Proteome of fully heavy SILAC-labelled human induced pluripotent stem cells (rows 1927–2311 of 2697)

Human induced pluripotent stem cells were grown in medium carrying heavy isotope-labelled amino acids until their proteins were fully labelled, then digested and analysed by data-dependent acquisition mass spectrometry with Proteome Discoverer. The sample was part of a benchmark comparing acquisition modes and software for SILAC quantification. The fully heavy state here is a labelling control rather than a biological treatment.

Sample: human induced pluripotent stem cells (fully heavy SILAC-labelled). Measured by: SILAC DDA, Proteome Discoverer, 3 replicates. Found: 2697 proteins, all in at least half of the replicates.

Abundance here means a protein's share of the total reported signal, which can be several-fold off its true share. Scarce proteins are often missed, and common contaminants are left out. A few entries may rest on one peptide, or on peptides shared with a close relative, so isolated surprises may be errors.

Gene name	Protein	Amount (ppm)	Seen in
MRPS5	Small ribosomal subunit protein uS5m	19	3/3
TMEM30A	Cell cycle control protein 50A	19	3/3
BIRC6	Dual E2 ubiquitin-conjugating enzyme/E3 ubiquitin-protein ligase BIRC6	19	3/3
RAP2B	Ras-related protein Rap-2b	19	3/3
FLVCR1	Choline/ethanolamine transporter FLVCR1	19	3/3
RYBP	RING1 and YY1-binding protein	19	3/3
FAM177A1	Protein FAM177A1	19	3/3
CA2	Carbonic anhydrase 2	19	3/3
TGOLN2	Trans-Golgi network integral membrane protein 2	19	3/3
PPP1R7	Protein phosphatase 1 regulatory subunit 7	18	3/3
USP15	Ubiquitin carboxyl-terminal hydrolase 15	18	3/3
NELFB	Negative elongation factor B	18	3/3
WASHC2C	WASH complex subunit 2C	18	3/3
STAG2	Cohesin subunit SA-2	18	3/3
CD81	CD81 antigen	18	3/3
LMAN2	Vesicular integral-membrane protein VIP36	18	3/3
CHD7	Chromodomain-helicase-DNA-binding protein 7	18	3/3
ZFAND6	AN1-type zinc finger protein 6	18	3/3
ARMC1	Armadillo repeat-containing protein 1	18	3/3
BCCIP	BRCA2 and CDKN1A-interacting protein	18	3/3
PTK7	Inactive tyrosine-protein kinase 7	18	3/3
NDRG3	Protein NDRG3	18	3/3
MRPS30	Large ribosomal subunit protein mL65	18	3/3
AK1	Adenylate kinase isoenzyme 1	18	3/3
QPRT	Nicotinate-nucleotide pyrophosphorylase [carboxylating]	18	2/3
NIT1	Deaminated glutathione amidase	18	3/3
PDXK	Pyridoxal kinase	18	3/3
PDPR	Pyruvate dehydrogenase phosphatase regulatory subunit, mitochondrial	18	3/3
MRPS27	Small ribosomal subunit protein mS27	18	3/3
EMC8	ER membrane protein complex subunit 8	18	3/3
CSNK1A1	Casein kinase I isoform alpha	18	3/3
PPME1	Protein phosphatase methylesterase 1	18	3/3
VRK1	Serine/threonine-protein kinase VRK1	18	3/3
MAP2K6	Dual specificity mitogen-activated protein kinase kinase 6	18	3/3
PLCD1	1-phosphatidylinositol 4,5-bisphosphate phosphodiesterase delta-1	18	3/3
MBOAT7	Membrane-bound acylglycerophosphatidylinositol O-acyltransferase MBOAT7	18	3/3
CSTF2	Cleavage stimulation factor subunit 2	18	3/3
NECTIN2	Nectin-2	18	3/3
NDUFS7	NADH dehydrogenase [ubiquinone] iron-sulfur protein 7, mitochondrial	18	3/3
EML4	Echinoderm microtubule-associated protein-like 4	18	3/3
NDUFC2	NADH dehydrogenase [ubiquinone] 1 subunit C2	17	3/3
ADD3	Gamma-adducin	17	3/3
PTPN23	Tyrosine-protein phosphatase non-receptor type 23	17	3/3
PAM16	Mitochondrial import inner membrane translocase subunit TIM16	17	3/3
YME1L1	ATP-dependent zinc metalloprotease YME1L1	17	3/3
MRGBP	MRG/MORF4L-binding protein	17	2/3
SAP18	Histone deacetylase complex subunit SAP18	17	3/3
ATAD1	Outer mitochondrial transmembrane helix translocase	17	3/3
BUB1B	Mitotic checkpoint serine/threonine-protein kinase BUB1 beta	17	3/3
PLCH1	1-phosphatidylinositol 4,5-bisphosphate phosphodiesterase eta-1	17	3/3
FAM118B	Protein FAM118B	17	3/3
CDKAL1	Threonylcarbamoyladenosine tRNA methylthiotransferase	17	3/3
SCAF11	Protein SCAF11	17	3/3
CD151	CD151 antigen	17	3/3
MAGOH	Protein mago nashi homolog	17	2/3
TLN2	Talin-2	17	3/3
GMNN	Geminin	17	3/3
SNX3	Sorting nexin-3	17	3/3
PTCD3	Small ribosomal subunit protein mS39	17	3/3
ORC2	Origin recognition complex subunit 2	17	3/3
THOC6	THO complex subunit 6	17	3/3
ZPR1	Zinc finger protein ZPR1	17	3/3
MRPS11	Small ribosomal subunit protein uS11m	17	3/3
PGM2	Phosphopentomutase	17	3/3
ABRAXAS2	BRISC complex subunit Abraxas 2	17	3/3
MMS19	MMS19 nucleotide excision repair protein homolog	17	3/3
UBQLN1	Ubiquilin-1	17	3/3
METTL2B	tRNA N(3)-cytidine methyltransferase METTL2B	17	3/3
RNPEP	Aminopeptidase B	17	3/3
CLTCL1	Clathrin heavy chain 2	17	3/3
CZIB	CXXC motif containing zinc binding protein	17	3/3
OGFOD1	Prolyl 3-hydroxylase OGFOD1	16	3/3
PTPA	Serine/threonine-protein phosphatase 2A activator	16	3/3
MRPL48	Large ribosomal subunit protein mL48	16	3/3
EIF2B3	Translation initiation factor eIF2B subunit gamma	16	3/3
CCDC124	Coiled-coil domain-containing protein 124	16	3/3
OSTF1	Osteoclast-stimulating factor 1	16	3/3
ATP1B1	Sodium/potassium-transporting ATPase subunit beta-1	16	3/3
CTCF	Transcriptional repressor CTCF	16	3/3
SEC62	Translocation protein SEC62	16	3/3
CCDC6	Coiled-coil domain-containing protein 6	16	3/3
ESF1	ESF1 homolog	16	3/3
LZTFL1	Leucine zipper transcription factor-like protein 1	16	3/3
DCAF13	DDB1- and CUL4-associated factor 13	16	3/3
IMPA2	Inositol monophosphatase 2	16	3/3
DST	Dystonin	16	3/3
DLG1	Disks large homolog 1	16	3/3
SORL1	Sortilin-related receptor	16	3/3
COG4	Conserved oligomeric Golgi complex subunit 4	16	3/3
MRPL11	Large ribosomal subunit protein uL11m	16	3/3
CGNL1	Cingulin-like protein 1	16	3/3
MESD	LRP chaperone MESD	16	3/3
MLH1	DNA mismatch repair protein Mlh1	16	3/3
KYAT3	Kynurenine--oxoglutarate transaminase 3	16	3/3
PRSS8	Prostasin	16	3/3
DHRS7	Dehydrogenase/reductase SDR family member 7	16	3/3
ATP13A1	Endoplasmic reticulum transmembrane helix translocase	16	3/3
ZMYM3	Zinc finger MYM-type protein 3	16	3/3
DERA	Deoxyribose-phosphate aldolase	16	3/3
MRM3	rRNA methyltransferase 3, mitochondrial	16	3/3
CETN2	Centrin-2	16	3/3
CCDC59	Thyroid transcription factor 1-associated protein 26	16	3/3
SPCS2	Signal peptidase complex subunit 2	16	3/3
PUDP	Pseudouridine-5'-phosphatase	16	3/3
PIK3C2A	Phosphatidylinositol 4-phosphate 3-kinase C2 domain-containing subunit alpha	16	3/3
PSMG1	Proteasome assembly chaperone 1	16	3/3
OGFR	Opioid growth factor receptor	16	3/3
SEC61A1	Protein transport protein Sec61 subunit alpha isoform 1	16	3/3
PRRC1	Protein PRRC1	16	3/3
MTCH2	Mitochondrial carrier homolog 2	16	3/3
SETD3	Actin-histidine N-methyltransferase	16	3/3
HTATIP2	Protein HTATIP2	16	3/3
WNK1	Serine/threonine-protein kinase WNK1	16	3/3
OSBPL9	Oxysterol-binding protein-related protein 9	15	3/3
SEC24D	Protein transport protein Sec24D	15	2/3
IMPDH1	Inosine-5'-monophosphate dehydrogenase 1	15	3/3
HIBADH	3-hydroxyisobutyrate dehydrogenase, mitochondrial	15	3/3
GAK	Cyclin-G-associated kinase	15	3/3
RAB23	Ras-related protein Rab-23	15	3/3
LIN7A	Protein lin-7 homolog A	15	3/3
MPST	3-mercaptopyruvate sulfurtransferase	15	3/3
FANCI	Fanconi anemia group I protein	15	3/3
TMEM126A	Transmembrane protein 126A	15	3/3
OPA1	Dynamin-like GTPase OPA1, mitochondrial	15	3/3
ICMT	Protein-S-isoprenylcysteine O-methyltransferase	15	3/3
TES	Testin	15	3/3
DIABLO	Diablo IAP-binding mitochondrial protein	15	3/3
GTPBP1	GTP-binding protein 1	15	3/3
NHP2	H/ACA ribonucleoprotein complex subunit 2	15	3/3
GMPR2	GMP reductase 2	15	3/3
SHMT1	Serine hydroxymethyltransferase, cytosolic	15	3/3
TSC22D1	TSC22 domain family protein 1	15	3/3
MID1IP1	Mid1-interacting protein 1	15	3/3
FLOT2	Flotillin-2	15	3/3
POLA2	DNA polymerase alpha subunit B	15	3/3
HNRNPLL	Heterogeneous nuclear ribonucleoprotein L-like	15	3/3
YARS2	Tyrosine--tRNA ligase, mitochondrial	15	3/3
RAB5B	Ras-related protein Rab-5B	15	3/3
PAPSS2	Bifunctional 3'-phosphoadenosine 5'-phosphosulfate synthase 2	15	3/3
TBCE	Tubulin-specific chaperone E	15	3/3
NOL10	Nucleolar protein 10	15	3/3
SSNA1	Microtubule nucleation factor SSNA1	15	3/3
MRPL41	Large ribosomal subunit protein mL41	15	3/3
SIN3A	Paired amphipathic helix protein Sin3a	15	3/3
SDF2L1	Stromal cell-derived factor 2-like protein 1	15	3/3
PIP4K2A	Phosphatidylinositol 5-phosphate 4-kinase type-2 alpha	15	3/3
IL10RB	Interleukin-10 receptor subunit beta	15	3/3
PDLIM5	PDZ and LIM domain protein 5	15	3/3
COIL	Coilin	15	3/3
CTH	Cystathionine gamma-lyase	15	3/3
LYPLAL1	Lysophospholipase-like protein 1	15	3/3
SMARCD2	SWI/SNF-related matrix-associated actin-dependent regulator of chromatin subfamily D member 2	15	3/3
PARN	Poly(A)-specific ribonuclease PARN	15	3/3
PHF6	PHD finger protein 6	15	3/3
THYN1	Thymocyte nuclear protein 1	15	3/3
ASAP3	Arf-GAP with SH3 domain, ANK repeat and PH domain-containing protein 3	15	3/3
ARHGEF11	Rho guanine nucleotide exchange factor 11	14	3/3
CTSA	Lysosomal protective protein	14	2/3
KIF1A	Kinesin-like protein KIF1A	14	3/3
PTTG1IP	Pituitary tumor-transforming gene 1 protein-interacting protein	14	3/3
CSTF1	Cleavage stimulation factor subunit 1	14	3/3
SCYL1	N-terminal kinase-like protein	14	3/3
NGDN	Neuroguidin	14	3/3
NCBP1	Nuclear cap-binding protein subunit 1	14	3/3
PPWD1	Peptidylprolyl isomerase domain and WD repeat-containing protein 1	14	3/3
RTF2	Replication termination factor 2	14	3/3
TMEM87A	Transmembrane protein 87A	14	3/3
TAOK1	Serine/threonine-protein kinase TAO1	14	3/3
GOLGA5	Golgin subfamily A member 5	14	3/3
ALDH3A2	Aldehyde dehydrogenase family 3 member A2	14	3/3
SYMPK	Symplekin	14	3/3
PLD3	5'-3' exonuclease PLD3	14	3/3
HEATR1	HEAT repeat-containing protein 1	14	3/3
KIN	DNA/RNA-binding protein KIN17	14	3/3
WDR46	WD repeat-containing protein 46	14	3/3
CCDC25	Coiled-coil domain-containing protein 25	14	3/3
PROM1	Prominin-1	14	3/3
MRPL47	Large ribosomal subunit protein uL29m	14	3/3
NUP54	Nucleoporin p54	14	2/3
FBLIM1	Filamin-binding LIM protein 1	14	3/3
SORBS1	Sorbin and SH3 domain-containing protein 1	14	3/3
MIA3	Transport and Golgi organization protein 1 homolog	14	3/3
SEC23A	Protein transport protein Sec23A	14	3/3
MAPRE2	Microtubule-associated protein RP/EB family member 2	14	3/3
SCPEP1	Retinoid-inducible serine carboxypeptidase	14	3/3
CMPK1	UMP-CMP kinase	14	3/3
NUP43	Nucleoporin Nup43	14	3/3
KIAA1143	Uncharacterized protein KIAA1143	14	3/3
PCDH1	Protocadherin-1	14	3/3
TRAPPC2L	Trafficking protein particle complex subunit 2-like protein	14	3/3
MSI2	RNA-binding protein Musashi homolog 2	14	3/3
ILKAP	Integrin-linked kinase-associated serine/threonine phosphatase 2C	14	3/3
MRPL53	Large ribosomal subunit protein mL53	14	3/3
DPM1	Dolichol-phosphate mannosyltransferase subunit 1	14	3/3
TSPAN6	Tetraspanin-6	14	3/3
DCTN3	Dynactin subunit 3	14	3/3
UCHL5	Ubiquitin carboxyl-terminal hydrolase isozyme L5	14	3/3
BLM	RecQ-like DNA helicase BLM	13	3/3
UTP6	U3 small nucleolar RNA-associated protein 6 homolog	13	3/3
GOLIM4	Golgi integral membrane protein 4	13	3/3
SPTLC2	Serine palmitoyltransferase 2	13	3/3
DAP3	Small ribosomal subunit protein mS29	13	3/3
PTBP3	Polypyrimidine tract-binding protein 3	13	3/3
LPCAT1	Lysophosphatidylcholine acyltransferase 1	13	3/3
CPSF4	Cleavage and polyadenylation specificity factor subunit 4	13	3/3
CCDC86	Coiled-coil domain-containing protein 86	13	3/3
DCTN5	Dynactin subunit 5	13	3/3
HAT1	Histone acetyltransferase type B catalytic subunit	13	3/3
RPA3	Replication protein A 14 kDa subunit	13	3/3
IRGQ	Immunity-related GTPase family Q protein	13	3/3
LEMD3	Inner nuclear membrane protein Man1	13	3/3
EPS15	Epidermal growth factor receptor substrate 15	13	3/3
RBBP5	Retinoblastoma-binding protein 5	13	3/3
DCK	Deoxycytidine kinase	13	3/3
KIF4A	Chromosome-associated kinesin KIF4A	13	3/3
ERC1	ELKS/Rab6-interacting/CAST family member 1	13	3/3
SPAG9	C-Jun-amino-terminal kinase-interacting protein 4	13	3/3
NVL	Nuclear valosin-containing protein-like	13	3/3
ATP6V0D1	V-type proton ATPase subunit d 1	13	3/3
PDCD6	Programmed cell death protein 6	13	3/3
HMOX2	Heme oxygenase 2	13	3/3
ACO1	Cytoplasmic aconitate hydratase	13	3/3
PPIG	Peptidyl-prolyl cis-trans isomerase G	13	3/3
CIAO1	Probable cytosolic iron-sulfur protein assembly protein CIAO1	13	3/3
MTX2	Metaxin-2	13	3/3
CRK	Adapter molecule crk	13	3/3
PPT1	Palmitoyl-protein thioesterase 1	13	3/3
TMTC3	Protein O-mannosyl-transferase TMTC3	13	3/3
PDS5B	Sister chromatid cohesion protein PDS5 homolog B	13	3/3
FHL1	Four and a half LIM domains protein 1	13	3/3
MRPS18B	Small ribosomal subunit protein mS40	13	3/3
HIP1	Huntingtin-interacting protein 1	13	3/3
RRP8	Ribosomal RNA-processing protein 8	13	3/3
PAPOLA	Poly(A) polymerase alpha	13	3/3
PDE12	2',5'-phosphodiesterase 12	13	3/3
EMC2	ER membrane protein complex subunit 2	13	3/3
SMAD4	Mothers against decapentaplegic homolog 4	13	3/3
POLR1B	DNA-directed RNA polymerase I subunit RPA2	13	3/3
BTAF1	TATA-binding protein-associated factor 172	13	3/3
UTF1	Undifferentiated embryonic cell transcription factor 1	13	3/3
LYRM7	Complex III assembly factor LYRM7	12	3/3
VPS28	Vacuolar protein sorting-associated protein 28 homolog	12	3/3
RPA2	Replication protein A 32 kDa subunit	12	2/3
USP39	Ubiquitin carboxyl-terminal hydrolase 39	12	3/3
POLR2E	DNA-directed RNA polymerases I, II, and III subunit RPABC1	12	3/3
SDF2	Stromal cell-derived factor 2	12	3/3
DCTD	Deoxycytidylate deaminase	12	3/3
SYT1	Synaptotagmin-1	12	3/3
NT5C2	Cytosolic purine 5'-nucleotidase	12	3/3
H2AZ2	Histone H2A.V	12	3/3
ZC3H4	Zinc finger CCCH domain-containing protein 4	12	3/3
KDM3B	Lysine-specific demethylase 3B	12	3/3
UTP25	U3 small nucleolar RNA-associated protein 25 homolog	12	3/3
PAIP1	Polyadenylate-binding protein-interacting protein 1	12	3/3
SLC4A1AP	Kanadaptin	12	3/3
SELENOF	Selenoprotein F	12	3/3
CAVIN1	Caveolae-associated protein 1	12	3/3
KPNA1	Importin subunit alpha-5	12	3/3
ABHD12	Lysophosphatidylserine lipase ABHD12	12	3/3
H3-7	Histone H3-7	12	3/3
MT1L	Metallothionein-1L	12	3/3
NIBAN2	Protein Niban 2	12	3/3
MED4	Mediator of RNA polymerase II transcription subunit 4	12	3/3
TAMM41	Phosphatidate cytidylyltransferase, mitochondrial	12	3/3
WDR6	tRNA (34-2'-O)-methyltransferase regulator WDR6	12	3/3
TNPO3	Transportin-3	12	3/3
CASK	Peripheral plasma membrane protein CASK	12	3/3
MRPL9	Large ribosomal subunit protein bL9m	12	3/3
ARL2	ADP-ribosylation factor-like protein 2	12	3/3
ARL1	ADP-ribosylation factor-like protein 1	12	3/3
PTPRZ1	Receptor-type tyrosine-protein phosphatase zeta	12	3/3
TRIP13	Pachytene checkpoint protein 2 homolog	12	3/3
EPHA2	Ephrin type-A receptor 2	12	3/3
AUH	Methylglutaconyl-CoA hydratase, mitochondrial	12	3/3
POGZ	Pogo transposable element with ZNF domain	11	3/3
EHMT1	Histone-lysine N-methyltransferase EHMT1	11	2/3
HMGN5	High mobility group nucleosome-binding domain-containing protein 5	11	3/3
FCF1	rRNA-processing protein FCF1 homolog	11	3/3
RABAC1	Prenylated Rab acceptor protein 1	11	3/3
GNG10	Guanine nucleotide-binding protein G(I)/G(S)/G(O) subunit gamma-10	11	3/3
RANBP3	Ran-binding protein 3	11	3/3
TBC1D4	TBC1 domain family member 4	11	3/3
TMEM11	Transmembrane protein 11, mitochondrial	11	3/3
CEP43	Centrosomal protein 43	11	3/3
LARP4	La-related protein 4	11	3/3
ABCF3	ATP-binding cassette sub-family F member 3	11	3/3
AP3S1	AP-3 complex subunit sigma-1	11	3/3
PCYT2	Ethanolamine-phosphate cytidylyltransferase	11	3/3
SWAP70	Switch-associated protein 70	11	3/3
NQO1	NAD(P)H dehydrogenase [quinone] 1	11	3/3
ARL8A	ADP-ribosylation factor-like protein 8A	11	3/3
SMAD2	Mothers against decapentaplegic homolog 2	11	3/3
NFYC	Nuclear transcription factor Y subunit gamma	11	3/3
NDUFS2	NADH dehydrogenase [ubiquinone] iron-sulfur protein 2, mitochondrial	11	2/3
ACY1	Aminoacylase-1	11	3/3
SAMHD1	Deoxynucleoside triphosphate triphosphohydrolase SAMHD1	11	3/3
CDC42BPA	Serine/threonine-protein kinase MRCK alpha	11	3/3
ARID2	AT-rich interactive domain-containing protein 2	11	3/3
HEXIM1	Protein HEXIM1	11	3/3
DIS3	Exosome complex exonuclease RRP44	11	3/3
STT3A	Dolichyl-diphosphooligosaccharide--protein glycosyltransferase subunit STT3A	11	3/3
HBS1L	HBS1-like protein	11	3/3
ERCC6L	DNA excision repair protein ERCC-6-like	11	3/3
MCAT	Malonyl-CoA-acyl carrier protein transacylase, mitochondrial	11	3/3
RHOG	Rho-related GTP-binding protein RhoG	11	3/3
TTN	Titin	11	3/3
NELFA	Negative elongation factor A	11	3/3
SSBP3	Single-stranded DNA-binding protein 3	11	3/3
U2AF1L4	Splicing factor U2AF 26 kDa subunit	11	3/3
ERBB2	Receptor tyrosine-protein kinase erbB-2	11	3/3
PMS2P11	Putative postmeiotic segregation increased 2-like protein 11	11	3/3
PAK4	Serine/threonine-protein kinase PAK 4	11	3/3
GLE1	mRNA export factor GLE1	11	3/3
KNSTRN	Small kinetochore-associated protein	11	3/3
NMD3	60S ribosomal export protein NMD3	11	3/3
MAD2L2	Mitotic spindle assembly checkpoint protein MAD2B	11	3/3
CNGB1	Cyclic nucleotide-gated channel beta-1	11	3/3
RAB3GAP1	Rab3 GTPase-activating protein catalytic subunit	11	3/3
NUDCD3	NudC domain-containing protein 3	11	3/3
LAD1	Ladinin-1	11	3/3
KIFC1	Kinesin-like protein KIFC1	11	3/3
BYSL	Bystin	11	3/3
EIF2D	Eukaryotic translation initiation factor 2D	11	3/3
GABPA	GA-binding protein alpha chain	11	3/3
HMOX1	Heme oxygenase 1	11	3/3
CDCA7L	Cell division cycle-associated 7-like protein	11	3/3
UCK2	Uridine-cytidine kinase 2	10	3/3
GPRC5C	G-protein coupled receptor family C group 5 member C	10	3/3
ELMO3	Engulfment and cell motility protein 3	10	3/3
NUDT9	ADP-ribose pyrophosphatase, mitochondrial	10	3/3
ZCCHC8	Zinc finger CCHC domain-containing protein 8	10	3/3
PICALM	Phosphatidylinositol-binding clathrin assembly protein	10	3/3
SBDS	Ribosome maturation protein SBDS	10	3/3
USP24	Ubiquitin carboxyl-terminal hydrolase 24	10	3/3
SRA1	Steroid receptor RNA activator 1	10	3/3
NQO2	Ribosyldihydronicotinamide dehydrogenase [quinone]	10	3/3
OARD1	ADP-ribose glycohydrolase OARD1	10	3/3
MED21	Mediator of RNA polymerase II transcription subunit 21	10	3/3
MRPS28	Small ribosomal subunit protein bS1m	10	3/3
SENP3	Sentrin-specific protease 3	10	3/3
DCAF7	DDB1- and CUL4-associated factor 7	10	3/3
PLBD1	Phospholipase B-like 1	10	3/3
PPIAL4A	Peptidyl-prolyl cis-trans isomerase A-like 4A	10	3/3
MRPL19	Large ribosomal subunit protein bL19m	10	3/3
ASCC3	Activating signal cointegrator 1 complex subunit 3	10	3/3
MAX	Protein max	10	3/3
MRPS35	Small ribosomal subunit protein mS35	10	2/3
MGMT	Methylated-DNA--protein-cysteine methyltransferase	10	3/3
PLOD2	Procollagen-lysine,2-oxoglutarate 5-dioxygenase 2	10	3/3
HP1BP3	Heterochromatin protein 1-binding protein 3	10	3/3
DHX57	Putative ATP-dependent RNA helicase DHX57	10	3/3
DDX55	ATP-dependent RNA helicase DDX55	10	3/3
CD47	Leukocyte surface antigen CD47	10	3/3
RSRC2	Arginine/serine-rich coiled-coil protein 2	10	3/3
OSGEP	tRNA N6-adenosine threonylcarbamoyltransferase	9.9	3/3
UBE2G1	Ubiquitin-conjugating enzyme E2 G1	9.9	3/3
H1-6	Histone H1t	9.9	3/3
SPCS3	Signal peptidase complex subunit 3	9.9	3/3
MYO6	Unconventional myosin-VI	9.8	3/3
PKP2	Plakophilin-2	9.8	3/3
LSM12	Protein LSM12	9.8	3/3
HDGF	Hepatoma-derived growth factor	9.8	3/3
UBR7	Putative E3 ubiquitin-protein ligase UBR7	9.8	3/3
ACSS2	Acetyl-coenzyme A synthetase, cytoplasmic	9.8	3/3
PHIP	PH-interacting protein	9.8	3/3
EXOC7	Exocyst complex component 7	9.7	3/3
CDC26	Anaphase-promoting complex subunit CDC26	9.7	3/3
ZSCAN2	Zinc finger and SCAN domain-containing protein 2	9.7	2/3
SPECC1	Cytospin-B	9.7	3/3
GPT2	Alanine aminotransferase 2	9.6	3/3
PTGR2	Prostaglandin reductase 2	9.6	3/3
HMBS	Porphobilinogen deaminase	9.5	3/3
ZNF330	Zinc finger protein 330	9.5	3/3
UPF3B	Regulator of nonsense transcripts 3B	9.5	3/3
UBQLN2	Ubiquilin-2	9.5	3/3
NDUFB9	NADH dehydrogenase [ubiquinone] 1 beta subcomplex subunit 9	9.5	3/3
CMSS1	Protein CMSS1	9.5	3/3
NDUFV2	NADH dehydrogenase [ubiquinone] flavoprotein 2, mitochondrial	9.5	3/3
C1orf198	Uncharacterized protein C1orf198	9.4	2/3
SSR3	Translocon-associated protein subunit gamma	9.4	3/3
NCK2	Cytoplasmic protein NCK2	9.4	3/3
AK6	Adenylate kinase isoenzyme 6	9.4	3/3
COA7	Cytochrome c oxidase assembly factor 7	9.4	3/3
SLC38A9	Neutral amino acid transporter 9	9.4	3/3
SUCLG2	Succinate--CoA ligase [GDP-forming] subunit beta, mitochondrial	9.4	3/3